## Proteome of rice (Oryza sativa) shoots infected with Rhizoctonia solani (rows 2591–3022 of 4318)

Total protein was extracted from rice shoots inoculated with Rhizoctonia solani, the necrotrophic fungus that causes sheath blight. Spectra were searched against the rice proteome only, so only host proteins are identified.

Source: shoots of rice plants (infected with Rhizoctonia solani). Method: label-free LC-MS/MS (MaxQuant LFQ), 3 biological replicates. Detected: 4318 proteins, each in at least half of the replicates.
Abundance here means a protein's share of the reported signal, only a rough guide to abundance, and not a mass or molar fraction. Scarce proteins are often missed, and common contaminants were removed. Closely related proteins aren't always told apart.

- LOC_Os10g18820, Dirigent protein; 22 ppm
- CML8, Probable calcium-binding protein CML8; 22 ppm
- TIF3K1, Eukaryotic translation initiation factor 3 subunit K; 22 ppm
- Os02g0186500, Os02g0186500 protein; 22 ppm
- Os05g0155300, Os05g0155300 protein; 22 ppm
- Os04g0446300, Signal peptidase complex subunit 2; 22 ppm
- Os01g0108000, Os01g0108000 protein; 22 ppm
- Os02g0288200, Os02g0288200 protein; 22 ppm
- Os10g0565100, Os10g0565100 protein; 22 ppm
- Os09g0533300, Os09g0533300 protein; 22 ppm
- Os02g0102400, Os02g0102400 protein; 22 ppm
- Os04g0528300, Os04g0528300 protein; 22 ppm
- LOC_Os03g15050, phosphoenolpyruvate carboxykinase (ATP); 22 ppm
- LOC_Os03g27260, 40S ribosomal protein S6; 22 ppm
- Os01g0585700, Os01g0585700 protein; 22 ppm
- Os01g0360600, Dephospho-CoA kinase; 22 ppm
- APY2, Probable apyrase 2; 22 ppm
- Os05g0564400, Os05g0564400 protein; 21 ppm
- Os12g0171200, Os12g0171200 protein; 21 ppm
- Os04g0554800, Os04g0554800 protein; 21 ppm
- LOC_Os03g01920, Expressed protein; 21 ppm
- Os07g0531500, Os07g0531500 protein; 21 ppm
- OJ1081_B12.119, DnaJ protein family-like; 21 ppm
- Os06g0665900, Thioredoxin O, mitochondrial; 21 ppm
- LOC_Os03g48480, Os03g0691400 protein; 21 ppm
- ADF7, Actin-depolymerizing factor 7; 21 ppm
- Os09g0244900, Os09g0244900 protein; 21 ppm
- ISPD, 2-C-methyl-D-erythritol 4-phosphate cytidylyltransferase, chloroplastic; 21 ppm
- HO1, Heme oxygenase 1, chloroplastic; 21 ppm
- Os01g0209000, Mannosyltransferase; 21 ppm
- LOC_Os12g12170, Cytochrome b5-like Heme/Steroid binding domain containing protein, expressed; 21 ppm
- Os02g0611400, Os02g0611400 protein; 21 ppm
- Os06g0609600, Os06g0609600 protein; 21 ppm
- BGLU5, Beta-glucosidase 5; 21 ppm
- rpl33, Large ribosomal subunit protein bL33c; 21 ppm
- Os06g0111400, Os06g0111400 protein; 21 ppm
- MSRB5, Peptide methionine sulfoxide reductase B5; 21 ppm
- Os08g0250200, ATP synthase subunit epsilon, mitochondrial; 21 ppm
- LOC_Os12g10560, AP complex subunit sigma; 21 ppm
- Os09g0513600, Os09g0513600 protein; 21 ppm
- Os02g0743500, non-specific serine/threonine protein kinase; 21 ppm
- Os05g0400800, Os05g0400800 protein; 21 ppm
- LOC_Os11g17610, ATP-dependent (S)-NAD(P)H-hydrate dehydratase; 21 ppm
- Os02g0179300, Ubiquitin receptor RAD23; 21 ppm
- Os04g0382100, Os04g0382100 protein; 21 ppm
- Os05g0496500, Latex-abundant protein-like protein; 21 ppm
- Os01g0856800, Os01g0856800 protein; 21 ppm
- Os01g0588000, Os01g0588000 protein; 21 ppm
- ADF2, Actin-depolymerizing factor 2; 21 ppm
- Os03g0310500, Os03g0310500 protein; 21 ppm
- Os06g0592400, Os06g0592400 protein; 21 ppm
- Os08g0154700, Sm-like protein LSM2; 21 ppm
- Os01g0940700, Os01g0940700 protein; 21 ppm
- MGD1, Probable monogalactosyldiacylglycerol synthase 1, chloroplastic; 21 ppm
- Os02g0541700, Cytochrome b-c1 complex subunit 6; 21 ppm
- Os07g0106700, Dirigent protein; 21 ppm
- LOC_Os03g14590, 39 kDa EF-Hand containing protein, putative, expressed; 21 ppm
- Os02g0623500, Lysine--tRNA ligase; 21 ppm
- GRXS12, Monothiol glutaredoxin-S12, chloroplastic; 21 ppm
- Os06g0623300, Os06g0623300 protein; 21 ppm
- Os05g0239150, Zinc finger BED domain-containing protein RICESLEEPER 1; 21 ppm
- GRF11, Growth-regulating factor 11; 21 ppm
- LOC_Os03g45390, glucan endo-1,3-beta-D-glucosidase; 21 ppm
- Os09g0411650, Os09g0411650 protein; 21 ppm
- Os09g0380000, Os09g0380000 protein; 21 ppm
- Os02g0564100, PHD finger protein ALFIN-LIKE 7; 21 ppm
- LOC_Os10g36870, Os10g0512700 protein; 21 ppm
- rpl23-A, Large ribosomal subunit protein uL23cz/uL23cy; 20 ppm
- LOC_Os11g03890, Heterogeneous nuclear ribonucleoprotein, putative, expressed; 20 ppm
- Os02g0745000, Os02g0745000 protein; 20 ppm
- COX5C, Cytochrome c oxidase subunit 5C; 20 ppm
- Os03g0252800, Long chain base biosynthesis protein 1a; 20 ppm
- Os03g0232800, Lecithin-cholesterol acyltransferase-like 1; 20 ppm
- LOC_Os03g60100, Large ribosomal subunit protein bL17c; 20 ppm
- Os02g0538000, threonine--tRNA ligase; 20 ppm
- Os01g0208400, Os01g0208400 protein; 20 ppm
- Os02g0181800, Os02g0181800 protein; 20 ppm
- Os02g0813350, Os02g0813350 protein; 20 ppm
- FPPS1, Farnesyl diphosphate synthase; 20 ppm
- Os03g0117800, Protein-ribulosamine 3-kinase, chloroplastic; 20 ppm
- Os01g0801600/Os01g0939600/Os05g0495700, Probable glycerol-3-phosphate dehydrogenase [NAD(+)] 2, cytosolic; 20 ppm
- Os03g0210600, Os03g0210600 protein; 20 ppm
- Os06g0103400, Os06g0103400 protein; 20 ppm
- LOC_Os03g22430, ATP-dependent Clp protease proteolytic subunit; 20 ppm
- Os11g0116550, Os11g0116550 protein; 20 ppm
- OSJNBa0042L16.6, OSJNBa0042L16.6 protein; 20 ppm
- LOC_Os03g60870, Os03g0823700 protein; 20 ppm
- Os10g0477800, Os10g0477800 protein; 20 ppm
- IPP, Soluble inorganic pyrophosphatase; 20 ppm
- Os07g0211800, Os07g0211800 protein; 20 ppm
- RAC5, Rac-like GTP-binding protein 5; 20 ppm
- Os04g0613700, UDP-N-acetylglucosamine diphosphorylase; 20 ppm
- Os05g0270200, Os05g0270200 protein; 20 ppm
- Os12g0145700, Pyruvate kinase 2, cytosolic; 20 ppm
- Os07g0175600, Os07g0175600 protein; 20 ppm
- Os05g0529200, Delta(3)-Delta(2)-enoyl-CoA isomerase; 20 ppm
- Os01g0763600, glycerophosphodiester phosphodiesterase; 20 ppm
- Os01g0121700, Os01g0121700 protein; 20 ppm
- Os04g0423400, Os04g0423400 protein; 20 ppm
- Os05g0413400, isopentenyl-diphosphate Delta-isomerase; 20 ppm
- Os04g0388900, Os04g0388900 protein; 20 ppm
- Os05g0378900, Conserved oligomeric Golgi complex subunit 5; 20 ppm
- Os11g0482100, Os11g0482100 protein; 20 ppm
- ERDJ3B, DnaJ protein ERDJ3B; 20 ppm
- Os02g0207400, Glycosyltransferase; 20 ppm
- Os07g0647500, Os07g0647500 protein; 20 ppm
- Os07g0534000, Os07g0534000 protein; 20 ppm
- Os04g0682050, Anamorsin homolog 2; 20 ppm
- Os09g0497400, ER membrane protein complex subunit 3; 20 ppm
- FTSH8, ATP-dependent zinc metalloprotease FTSH 8, mitochondrial; 20 ppm
- Os02g0320300, Chalcone-flavonone isomerase family protein; 20 ppm
- Os05g0313500, Os05g0313500 protein; 20 ppm
- Os01g0155600, Os01g0155600 protein; 20 ppm
- LOC_Os03g61800, Glycoside hydrolase family 28 protein, putative, expressed; 20 ppm
- Os08g0323266, Signal recognition particle subunit SRP68; 20 ppm
- Os08g0496900, Transmembrane 9 superfamily member; 20 ppm
- Os05g0272900, Endoplasmic reticulum transmembrane protein; 20 ppm
- Os12g0174700, Dirigent protein; 20 ppm
- Os08g0544900, Hydroxymethylglutaryl-CoA synthase; 19 ppm
- Os12g0520200, Phenylalanine ammonia-lyase; 19 ppm
- CHMP1, ESCRT-related protein CHMP1; 19 ppm
- Os01g0598600, Os01g0598600 protein; 19 ppm
- PDF1A, Peptide deformylase 1A, chloroplastic; 19 ppm
- Os03g0711200, 1-phosphatidylinositol 4-kinase; 19 ppm
- Os09g0455900, Os09g0455900 protein; 19 ppm
- LOC_Os03g03450, anthranilate phosphoribosyltransferase; 19 ppm
- Os02g0224400, Xaa-Pro dipeptidase; 19 ppm
- Os07g0189800, Os07g0189800 protein; 19 ppm
- Os05g0182000, Os05g0182000 protein; 19 ppm
- Os09g0570300, Os09g0570300 protein; 19 ppm
- ndhM, NAD(P)H-quinone oxidoreductase subunit M, chloroplastic; 19 ppm
- Os01g0960400, non-specific serine/threonine protein kinase; 19 ppm
- HSP17.9A, 17.9 kDa class I heat shock protein; 19 ppm
- LOC_Os03g54910, Expressed protein; 19 ppm
- Os11g0250000, Os11g0250000 protein; 19 ppm
- Os04g0620000, Os04g0620000 protein; 19 ppm
- LOC_Os12g43440, Os12g0630100 protein; 19 ppm
- GLDH2/GLDH1, L-galactono-1,4-lactone dehydrogenase 2, mitochondrial; 19 ppm
- LOC_Os03g59700, Peptidyl-prolyl cis-trans isomerase; 19 ppm
- Os05g0467300, Os05g0467300 protein; 19 ppm
- Os07g0516900, Os07g0516900 protein; 19 ppm
- Os04g0244400, Prostaglandin E synthase 2; 19 ppm
- Os07g0260300, Os07g0260300 protein; 19 ppm
- Os01g0323000, non-specific serine/threonine protein kinase; 19 ppm
- Os02g0815200, Os02g0815200 protein; 19 ppm
- LOC_Os12g10730, glutathione transferase; 19 ppm
- Os01g0276700, Pyruvate kinase; 19 ppm
- LOC_Os11g16410, Os11g0265400 protein; 19 ppm
- LOC_Os03g27590, Carboxypeptidase; 19 ppm
- Os03g0708600, DEAD-box ATP-dependent RNA helicase 21; 19 ppm
- Os04g0165700, Cysteine synthase; 19 ppm
- Os12g0534000, Os12g0534000 protein; 19 ppm
- LOC_Os03g60780, Armadillo/beta-catenin-like repeat family protein, expressed; 19 ppm
- Os03g0690000, Costars family protein; 19 ppm
- Os07g0438500, Os07g0438500 protein; 19 ppm
- LOC_Os03g62740, GDSL-motif lipase/hydrolase family protein, putative, expressed; 19 ppm
- Os05g0136900, Os05g0136900 protein; 19 ppm
- LOC_Os03g48260, Expressed protein; 19 ppm
- Os04g0404800, Acetyl-coenzyme A synthetase; 18 ppm
- RPS27AA, Ubiquitin-ribosomal protein eS31z fusion protein; 18 ppm
- Os10g0416100, Os10g0416100 protein; 18 ppm
- LOC_Os10g32710, Os10g0464100 protein; 18 ppm
- Os01g0754200, 1,3-beta-glucan synthase; 18 ppm
- Os04g0606500, Os04g0606500 protein; 18 ppm
- Os08g0492100, Os08g0492100 protein; 18 ppm
- LOC_Os11g43250, Leucine Rich Repeat family protein, expressed; 18 ppm
- Os03g0737900, Os03g0737900 protein; 18 ppm
- Os06g0538200, Os06g0538200 protein; 18 ppm
- Os01g0938200, Os01g0938200 protein; 18 ppm
- Os05g0182100, Os05g0182100 protein; 18 ppm
- LOC_Os03g17710, Os03g0285900 protein; 18 ppm
- LOC_Os12g01500, Os12g0105700 protein; 18 ppm
- BSK1-2, Serine/threonine-protein kinase BSK1-2; 18 ppm
- Os01g0740650, Os01g0740650 protein; 18 ppm
- Os02g0474700, Os02g0474700 protein; 18 ppm
- Os04g0529500, protein-serine/threonine phosphatase; 18 ppm
- Os06g0164100, Serine/threonine-protein phosphatase; 18 ppm
- Os03g0376100, Os03g0376100 protein; 18 ppm
- LOC_Os11g36060, Os11g0568600 protein; 18 ppm
- Os08g0434300, Malate dehydrogenase; 18 ppm
- Os02g0521300, Os02g0521300 protein; 18 ppm
- Os02g0824700, V-type proton ATPase subunit F; 18 ppm
- Os08g0524200, Cytochrome b561 and DOMON domain-containing protein; 18 ppm
- LOC_Os03g50850, Os03g0717600 protein; 18 ppm
- PYRD, Dihydroorotate dehydrogenase (quinone), mitochondrial; 18 ppm
- Os08g0566000, Os08g0566000 protein; 18 ppm
- Os02g0188000, Glycosyltransferase; 18 ppm
- Os07g0608300, Os07g0608300 protein; 18 ppm
- Os05g0438800, Actin; 18 ppm
- Os07g0539900, Os07g0539900 protein; 18 ppm
- Os02g0790500, Os02g0790500 protein; 18 ppm
- LOC_Os12g01950, Expressed protein; 18 ppm
- Os02g0131100, Os02g0131100 protein; 18 ppm
- Os03g0119500, Os03g0119500 protein; 18 ppm
- ALN, Probable allantoinase; 18 ppm
- LOC_Os03g21990, Os03g0339100 protein; 18 ppm
- LOC_Os11g11020, Expressed protein; 18 ppm
- Os02g0149800, Probable protein phosphatase 2C 10; 18 ppm
- Os02g0731600, Os02g0731600 protein; 18 ppm
- Os11g0433600, Os11g0433600 protein; 18 ppm
- LOC_Os03g64320, Expressed protein; 18 ppm
- Os07g0539100, Os07g0539100 protein; 18 ppm
- LOC_Os03g25450, H/ACA ribonucleoprotein complex subunit 4, putative, expressed; 18 ppm
- Os02g0815400, Os02g0815400 protein; 18 ppm
- Os03g0767500, Thioredoxin-like protein HCF164, chloroplastic; 18 ppm
- Os04g0396800, Carboxypeptidase; 18 ppm
- Os04g0434900, Os04g0434900 protein; 18 ppm
- LOC_Os03g03130, Os03g0123100 protein; 18 ppm
- LOC_Os03g29810, ATP-dependent Clp protease proteolytic subunit; 18 ppm
- Os05g0455700, uracil phosphoribosyltransferase; 18 ppm
- LOC_Os11g24510, Carboxypeptidase; 18 ppm
- Os01g0322800, WD40 repeat-containing protein SMU1; 18 ppm
- LOC_Os03g24060, Mitochondrial fission 1 protein; 18 ppm
- Os02g0578400, Os02g0578400 protein; 18 ppm
- LOC_Os10g38970, Expressed protein; 18 ppm
- Os09g0424600, Os09g0424600 protein; 18 ppm
- Os09g0525600, Os09g0525600 protein; 18 ppm
- Os02g0236000, Aspartate aminotransferase; 17 ppm
- LOC_Os03g62790, Os03g0845000 protein; 17 ppm
- Os01g0142800, Os01g0142800 protein; 17 ppm
- CHLD, Magnesium-chelatase subunit ChlD, chloroplastic; 17 ppm
- XAX1, Beta-1,2-xylosyltransferease XAX1; 17 ppm
- prx45, Peroxidase; 17 ppm
- LOC_Os03g60939, Dolichol-phosphate mannosyltransferase subunit 1; 17 ppm
- LOC_Os03g11050, ADP-glucose pyrophosphorylase; 17 ppm
- Os06g0210100, Os06g0210100 protein; 17 ppm
- CIN2, Beta-fructofuranosidase, insoluble isoenzyme 2; 17 ppm
- CDSP32, Thioredoxin-like protein CDSP32, chloroplastic; 17 ppm
- ADH2, Alcohol dehydrogenase 2; 17 ppm
- Os01g0739400, Os01g0739400 protein; 17 ppm
- Os08g0566600, Os08g0566600 protein; 17 ppm
- Os07g0694300, Peroxidase; 17 ppm
- Os05g0463500, Os05g0463500 protein; 17 ppm
- Os04g0616300, non-specific serine/threonine protein kinase; 17 ppm
- Os06g0140100, Leucine carboxyl methyltransferase 1 homolog; 17 ppm
- Os02g0502500, Os02g0502500 protein; 17 ppm
- Os05g0494900, Os05g0494900 protein; 17 ppm
- Os05g0507300, Os05g0507300 protein; 17 ppm
- Os12g0528400, Os12g0528400 protein; 17 ppm
- Os01g0571100, Os01g0571100 protein; 17 ppm
- Os11g0646300, Os11g0646300 protein; 17 ppm
- Os01g0207600, Os01g0207600 protein; 17 ppm
- Os05g0402900, Os05g0402900 protein; 17 ppm
- Os01g0231800, Os01g0231800 protein; 17 ppm
- ERDJ2, DnaJ protein ERDJ2; 17 ppm
- Os01g0959900, Os01g0959900 protein; 17 ppm
- LOC_Os11g04980, Long-chain-fatty-acid--CoA ligase; 17 ppm
- Os07g0477500, Os07g0477500 protein; 17 ppm
- ycf3, Photosystem I assembly protein Ycf3; 17 ppm
- Os04g0102500, Os04g0102500 protein; 17 ppm
- Os12g0554800, Os12g0554800 protein; 17 ppm
- Os01g0783500, Os01g0783500 protein; 17 ppm
- LOC_Os03g15700, Os03g0263500 protein; 17 ppm
- Os04g0610500, Methionine aminopeptidase; 17 ppm
- Os07g0111900, Flavin-containing monooxygenase; 17 ppm
- Os04g0608500, Os04g0608500 protein; 17 ppm
- Os04g0306400, ribose-5-phosphate isomerase; 17 ppm
- Os03g0391400, phospholipase D; 17 ppm
- Os03g0126300, Os03g0126300 protein; 17 ppm
- Os02g0721700, Os02g0721700 protein; 17 ppm
- Os04g0480100, Os04g0480100 protein; 17 ppm
- nad3, NADH-ubiquinone oxidoreductase chain 3; 17 ppm
- LOC_Os11g09329, Os11g0199700 protein; 17 ppm
- Os05g0501400, Receptor-like serine/threonine-protein kinase; 17 ppm
- Os07g0626500, non-specific serine/threonine protein kinase; 17 ppm
- Os04g0555600, Os04g0555600 protein; 17 ppm
- LOC_Os03g40180, Ribosomal protein L15; 17 ppm
- Os02g0230100, Os02g0230100 protein; 17 ppm
- HCF101, Fe-S cluster assembly factor HCF101, chloroplastic; 16 ppm
- mrp8, ABC transporter C family member 13; 16 ppm
- Os01g0783600, ferroxidase; 16 ppm
- LOC_Os03g33580, Mitotic checkpoint protein BUB3, putative, expressed; 16 ppm
- Os03g0301700, Probable protein phosphatase 2C 33; 16 ppm
- Os01g0734800, Glycosyltransferase; 16 ppm
- Os04g0416700, Os04g0416700 protein; 16 ppm
- LOC_Os03g25440, Expressed protein; 16 ppm
- Os07g0688800, Os07g0688800 protein; 16 ppm
- Os12g0131701, Os12g0131701 protein; 16 ppm
- Os05g0162200, Os05g0162200 protein; 16 ppm
- Os07g0641700, Protein groES; 16 ppm
- Os10g0556700, Os10g0556700 protein; 16 ppm
- Os01g0795400, Os01g0795400 protein; 16 ppm
- LOC_Os03g19270, Os03g0305400 protein; 16 ppm
- MDAR2, Monodehydroascorbate reductase 2, peroxisomal; 16 ppm
- GRXS10, Monothiol glutaredoxin-S10; 16 ppm
- Os06g0320100, Os06g0320100 protein; 16 ppm
- LOC_Os10g38540, Glutathione S-transferase; 16 ppm
- Os02g0564400, Os02g0564400 protein; 16 ppm
- ITPK5, Inositol-tetrakisphosphate 1-kinase 5; 16 ppm
- Os06g0245800, Alanine--tRNA ligase, chloroplastic/mitochondrial; 16 ppm
- Os04g0476100, Amine oxidase; 16 ppm
- prx126, Peroxidase; 16 ppm
- RIBA1, Probable bifunctional riboflavin biosynthesis protein RIBA 1, chloroplastic; 16 ppm
- Os02g0179100, 5'-deoxynucleotidase; 16 ppm
- Os07g0608100, Os07g0608100 protein; 16 ppm
- Os01g0227300, Os01g0227300 protein; 16 ppm
- LOC_Os03g29950, Glucose-6-phosphate 1-dehydrogenase; 16 ppm
- LOC_Os10g08026, Lecithin:cholesterol acyltransferase family protein, expressed; 16 ppm
- Os07g0663800, Os07g0663800 protein; 16 ppm
- Os05g0562300, Os05g0562300 protein; 16 ppm
- Os06g0644100, Os06g0644100 protein; 16 ppm
- RPL3B, Ribosomal protein L3; 16 ppm
- PAO, Pheophorbide a oxygenase, chloroplastic; 16 ppm
- Os06g0306300, Peroxidase; 16 ppm
- Os10g0492900, Alpha-galactosidase; 16 ppm
- Os12g0263050, Os12g0263050 protein; 16 ppm
- Os08g0534900, Os08g0534900 protein; 16 ppm
- Os06g0496000, Os06g0496000 protein; 16 ppm
- CLA1, 1-deoxy-D-xylulose-5-phosphate synthase 1, chloroplastic; 15 ppm
- Os02g0654500, Ubiquitin carboxyl-terminal hydrolase; 15 ppm
- Os02g0245100, Peroxin-7; 15 ppm
- HCAR, 7-hydroxymethyl chlorophyll a reductase, chloroplastic; 15 ppm
- Os01g0207200, Os01g0207200 protein; 15 ppm
- Os08g0547000, Os08g0547000 protein; 15 ppm
- Os01g0168200, Thioredoxin H4-1; 15 ppm
- Os05g0430800, Amidophosphoribosyltransferase; 15 ppm
- Os07g0673500, Os07g0673500 protein; 15 ppm
- Os04g0103300, Os04g0103300 protein; 15 ppm
- P0552F09.104, Dirigent protein; 15 ppm
- Os03g0403600, Os03g0403600 protein; 15 ppm
- Os04g0645100, Os04g0645100 protein; 15 ppm
- Os02g0829800, Os02g0829800 protein; 15 ppm
- Os08g0250700, Os08g0250700 protein; 15 ppm
- Os03g0279950, Os03g0279950 protein; 15 ppm
- IRL5, Plant intracellular Ras-group-related LRR protein 5; 15 ppm
- SPT16, FACT complex subunit SPT16; 15 ppm
- LOC_Os12g03880, 60S acidic ribosomal protein P0; 15 ppm
- SSII-1, Soluble starch synthase 2-1, chloroplastic/amyloplastic; 15 ppm
- Os12g0636200, Os12g0636200 protein; 15 ppm
- Os03g0823100, Os03g0823100 protein; 15 ppm
- Os01g0867800, Os01g0867800 protein; 15 ppm
- Os10g0474800, Os10g0474800 protein; 15 ppm
- LOC_Os11g11100, BZIP transcription factor family protein, expressed; 15 ppm
- Os02g0273100, Os02g0273100 protein; 15 ppm
- Os02g0816100, Os02g0816100 protein; 15 ppm
- Os07g0638100, Os07g0638100 protein; 15 ppm
- eif-1a-OF2, Eukaryotic translation initiation factor 4C; 15 ppm
- LOC_Os12g41390, homocysteine S-methyltransferase; 15 ppm
- Os02g0128600, Os02g0128600 protein; 15 ppm
- CDKC-2/CDKA-2/CDKA-1/…, Cyclin-dependent kinase C-2; 15 ppm
- IRL3, Plant intracellular Ras-group-related LRR protein 3; 15 ppm
- Os01g0586600, Os01g0586600 protein; 15 ppm
- Os02g0194800, TBCC domain-containing protein 1; 15 ppm
- Os05g0316200, Os05g0316200 protein; 15 ppm
- LOC_Os11g34200, CCAAT transcription factor; 15 ppm
- LOC_Os03g42900, KH domain containing protein, expressed; 15 ppm
- Os04g0670000, Reticulon-like protein; 15 ppm
- Os04g0656800, Peroxidase; 15 ppm
- LOC_Os11g10750, Carboxypeptidase; 15 ppm
- Os01g0633000, 50S ribosomal protein L31; 15 ppm
- LOC_Os11g14990, Expressed protein; 15 ppm
- SECY, Preprotein translocase subunit SECY, chloroplastic; 15 ppm
- Os07g0189700, Os07g0189700 protein; 15 ppm
- Os09g0512700, Os09g0512700 protein; 15 ppm
- GYRB, DNA gyrase subunit B, chloroplastic/mitochondrial; 15 ppm
- Os11g0143400, Os11g0143400 protein; 15 ppm
- Os01g0232400, Os01g0232400 protein; 15 ppm
- Os02g0582400, Os02g0582400 protein; 15 ppm
- Os01g0183000, Os01g0183000 protein; 15 ppm
- Os02g0741900, Os02g0741900 protein; 15 ppm
- Os09g0551300, Os09g0551300 protein; 15 ppm
- Os09g0439700, Os09g0439700 protein; 15 ppm
- CYL3, Cyclase-like protein 3; 15 ppm
- LOC_Os03g50010, Chloroplast outer membrane translocon subunit, putative, expressed; 15 ppm
- Os04g0530400, Os04g0530400 protein; 15 ppm
- Os09g0512800, Os09g0512800 protein; 14 ppm
- LOC_Os10g37330, Aldo/keto reductase family protein, putative, expressed; 14 ppm
- Os05g0149800, Os05g0149800 protein; 14 ppm
- LOC_Os03g57100, Os03g0784400 protein; 14 ppm
- Os07g0190800, Thioredoxin H2-1; 14 ppm
- Os02g0589700, Os02g0589700 protein; 14 ppm
- Os04g0379900, Stearoyl-[acyl-carrier-protein] 9-desaturase 5, chloroplastic; 14 ppm
- Os06g0704500, Os06g0704500 protein; 14 ppm
- SPL, Sphingosine-1-phosphate lyase; 14 ppm
- Os06g0260500, very-long-chain 3-oxoacyl-CoA synthase; 14 ppm
- Os07g0626800, Os07g0626800 protein; 14 ppm
- Os02g0635000, Os02g0635000 protein; 14 ppm
- Os06g0136800, ATP-dependent Clp protease proteolytic subunit; 14 ppm
- Os06g0334300, Os06g0334300 protein; 14 ppm
- rpoB, DNA-directed RNA polymerase subunit beta; 14 ppm
- PP2A3, Serine/threonine-protein phosphatase PP2A-3 catalytic subunit; 14 ppm
- Os12g0169000, Os12g0169000 protein; 14 ppm
- 49D11.15, Os02g0707900 protein; 14 ppm
- Os04g0448600, glutathione-specific gamma-glutamylcyclotransferase; 14 ppm
- Os01g0512100, Os01g0512100 protein; 14 ppm
- Os07g0462200, Os07g0462200 protein; 14 ppm
- Os01g0805800, Os01g0805800 protein; 14 ppm
- SRP14, Signal recognition particle 14 kDa protein; 14 ppm
- RFC1, Replication factor C subunit 1; 14 ppm
- LOC_Os03g08810, Expressed protein; 14 ppm
- Os04g0663700, Os04g0663700 protein; 14 ppm
- Os02g0666600, Os02g0666600 protein; 14 ppm
- Os09g0553300, Os09g0553300 protein; 14 ppm
- DPK3, non-specific serine/threonine protein kinase; 14 ppm
- Os01g0894700, peptidylprolyl isomerase; 14 ppm
- Os07g0540100, Os07g0540100 protein; 14 ppm
- Os01g0942900, Os01g0942900 protein; 14 ppm
- Os07g0102300, Os07g0102300 protein; 14 ppm
- Os09g0573200, Os09g0573200 protein; 14 ppm
- Os10g0492300, Os10g0492300 protein; 14 ppm
- OSJNBa0091F23.19, Serine/threonine protein phosphatase 2A regulatory subunit; 14 ppm
- LOC_Os11g32500, Os11g0528500 protein; 14 ppm
- Os07g0571600, Chalcone--flavanone isomerase; 14 ppm
- P0696G06.11, Selenoprotein F; 14 ppm
- REM4.1, Remorin 4.1; 14 ppm
- Os06g0707200, Os06g0707200 protein; 14 ppm
- LOC_Os03g47800, Os03g0681900 protein; 14 ppm
- LOC_Os03g08860, FH protein interacting protein FIP1, putative, expressed; 14 ppm
- Os05g0373400, Os05g0373400 protein; 14 ppm
- SCAMP3, Secretory carrier-associated membrane protein 3; 14 ppm
- ILL5, IAA-amino acid hydrolase ILR1-like 5; 14 ppm
- RPS17, Small ribosomal subunit protein uS17c; 14 ppm
- Os02g0456000, Conserved oligomeric Golgi complex subunit 4; 14 ppm
- LOC_Os10g25090, Leucine-rich repeat transmembrane protein kinase, putative, expressed; 14 ppm
- Os07g0237100, Os07g0237100 protein; 14 ppm
- Os08g0276100, Os08g0276100 protein; 14 ppm
- Os01g0500900, Tyrosine--tRNA ligase; 14 ppm
- LOC_Os12g07110, 4-coumarate--CoA ligase; 14 ppm
- Os08g0292600, Os08g0292600 protein; 14 ppm
- Os08g0484500, Phospho-2-dehydro-3-deoxyheptonate aldolase; 14 ppm
- Os02g0173100, Os02g0173100 protein; 14 ppm
- COI2, Coronatine-insensitive protein homolog 2; 14 ppm
- Os04g0613200, Os04g0613200 protein; 14 ppm
- Os06g0646400, Os06g0646400 protein; 14 ppm
- Os06g0327300, Thioredoxin reductase NTRA; 14 ppm
- MPK12, Mitogen-activated protein kinase 12; 13 ppm
- Os03g0397600, glucan endo-1,3-beta-D-glucosidase; 13 ppm
- Os10g0489200, DNA ligase; 13 ppm
- MOR1, Protein MOR1; 13 ppm
- Os02g0678400, Os02g0678400 protein; 13 ppm
- Os08g0433300, Os08g0433300 protein; 13 ppm
- infA, Translation initiation factor IF-1, chloroplastic; 13 ppm